# Bos taurus TARS1 Threonine--tRNA ligase 1, cytoplasmic

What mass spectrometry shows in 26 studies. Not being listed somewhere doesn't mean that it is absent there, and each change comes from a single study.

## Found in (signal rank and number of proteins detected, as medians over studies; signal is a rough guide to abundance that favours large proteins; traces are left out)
- granulosa cells — no. 130 of 4100 (1 study)
- peripheral blood lymphocytes — no. 180 of 1900 (1 study)
- submandibular gland — no. 240 of 3100 (1 study)
- MDBK cells — no. 250 of 3100 (1 study)
- milk somatic cells — no. 180 of 1500 (1 study)
- MDBK cells (Bos taurus with Caprine alphaherpesvirus 1) — no. 260 of 3100 (1 study)
- arcuate nucleus — no. 310 of 4300 (1 study)
- kidney — no. 390 of 5200 (1 study)
- rumen epithelium — no. 380 of 3000 (1 study)
- liver — no. 210 of 720 (1 study)
- rumen wall — no. 190 of 560 (1 study)
- oocytes — no. 240 of 840 (1 study)
- anterior pituitary — no. 530 of 3800 (1 study)
- blastocyst — no. 440 of 2200 (2 studies, 350 to 540)
- testis — no. 650 of 4400 (1 study)
- endometrial epithelial cells — no. 450 of 1700 (1 study)
- soft palate epithelial cells (Bos taurus with Foot-and-mouth disease virus) — no. 720 of 2400 (1 study)
- myoblasts — no. 1200 of 4800 (1 study)
- cerebral cortex — no. 610 of 1200 (1 study)
- corpus luteum — no. 730 of 1700 (1 study)
- vitreous humor — no. 780 of 1200 (1 study)
- cumulus cells — no. 1100 of 2100 (1 study)
- embryo — no. 1100 of 1700 (1 study)

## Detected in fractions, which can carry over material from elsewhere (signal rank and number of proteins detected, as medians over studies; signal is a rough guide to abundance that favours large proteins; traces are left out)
- BL20 cells, extracellular vesicles (Bos taurus with Theileria annulata) — no. 110 of 810 (1 study)

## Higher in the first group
- culture medium of knee articular cartilage explants from 1-2-week-old calves | TNFα/IL-6/sIL-6R cytokines vs untreated | 3.2-fold (n=3)
- corpus luteum of German Fleckvieh dairy cows | estrous cycle day >18 vs day 13-17 (regression) | 3.1-fold (n=8)
- small extracellular vesicles isolated by ultracentrifugation from foetal bovine serum | heat inactivation after EV depletion vs no heat inactivation | 1.7-fold (n=3)
- peripheral blood lymphocytes of cows whose calves had bovine neonatal pancytopenia (immune deviant phenotype) | pokeweed mitogen (48 h) vs unstimulated, in BNP immune deviant cows | 2.4-fold (n=2)

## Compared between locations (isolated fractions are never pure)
- Bos taurus decellularized extracellular matrix | endometrium vs oviduct | 2.1-fold lower (n=10)